proS – Proline--tRNA ligase in Bacteroides thetaiotaomicron [Q8A988]

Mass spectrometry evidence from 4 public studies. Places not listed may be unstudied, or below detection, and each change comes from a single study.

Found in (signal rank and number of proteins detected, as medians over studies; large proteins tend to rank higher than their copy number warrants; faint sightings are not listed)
• cultured cells (Bacteroides thetaiotaomicron with Agathobacter rectalis)  rank 190 of 2000 (1 study)
• cultured cells  rank 220 of 1900 (4 studies, 190 to 290)

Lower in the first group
• Bacteroides thetaiotaomicron VPI-5482 cultures in minimal medium | egg-white protein vs glucose as sole carbon source | 1.8x (n=3)
• Bacteroides thetaiotaomicron VPI-5482 cultures in minimal medium | mucin vs glucose as sole carbon source | 1.6x (n=3)
• Bacteroides thetaiotaomicron VPI-5482 cultures in minimal medium | soy protein vs glucose as sole carbon source | 1.7x (n=3)
• whole cells of Bacteroides thetaiotaomicron VPI-5482 | rokA (glucokinase) deletion vs wild type | 1.7x (n=5)